Title: Central carbon metabolism of rat mesenchymal stem cells on BPTES/poly(γ-glutamate)-coated versus plain titanium

Rat bone mesenchymal stem cells were grown for a week on plain titanium or on an etched titanium surface coated with polydopamine carrying the glutaminase 1 inhibitor BPTES, topped with alternating chitosan and poly(γ-glutamate) layers. The inhibitor was meant to clear senescent cells. The poly(γ-glutamate) was intended as a slow, ammonia-free source of glutamate to keep healthy cells' glutamine metabolism going. Central carbon metabolites were measured by targeted LC-MS/MS.

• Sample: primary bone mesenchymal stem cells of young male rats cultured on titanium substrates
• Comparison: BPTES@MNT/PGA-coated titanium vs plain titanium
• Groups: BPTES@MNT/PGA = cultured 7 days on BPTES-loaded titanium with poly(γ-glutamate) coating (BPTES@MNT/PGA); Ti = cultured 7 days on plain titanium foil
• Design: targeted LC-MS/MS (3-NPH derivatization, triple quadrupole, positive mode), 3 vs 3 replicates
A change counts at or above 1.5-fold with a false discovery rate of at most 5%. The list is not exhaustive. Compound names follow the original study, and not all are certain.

Of 39 compounds compared, 4 were higher and 12 lower in “BPTES@MNT/PGA” than in “Ti”.

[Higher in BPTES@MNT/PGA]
molecule	factor	consistent_replicates	q
GMP	2.2x	3/3	0.02
Fucose	1.7x	3/3	0.001
AMP	1.7x	3/3	0.01
Succinic acid	1.6x	3/3	0.01

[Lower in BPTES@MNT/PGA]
metabolite	factor	consistent_replicates	q
Itaconic acid	4.6x	3/3	0.0008
Lipoic acid	3x	3/3	0.0004
Glucose	2.6x	3/3	0.0006
Galactose	2.3x	3/3	0.0004
3-Aminoisobutanoic acid	2.3x	3/3	0.0004
Glucose 1-phosphate	2.2x	3/3	0.0008
Glucose 6-phosphate	2.1x	3/3	0.0008
Ribose 5-phosphate	2.1x	3/3	0.0009
Fructose 6-phosphate	2x	3/3	0.0008
Glucosamine 6-phosphate	2x	3/3	0.0008
Nicotinic acid	1.6x	3/3	0.003
Glyceraldehyde	1.6x	3/3	0.008

Itaconic acid shows the largest drop, about 4.6-fold, and glucose, galactose, hexose phosphates and ribose 5-phosphate are all lower on the coated surface. The nucleotides GMP and AMP, along with succinate, are higher. Because this surface carries several modifications at once, the changes cannot be assigned to any single layer.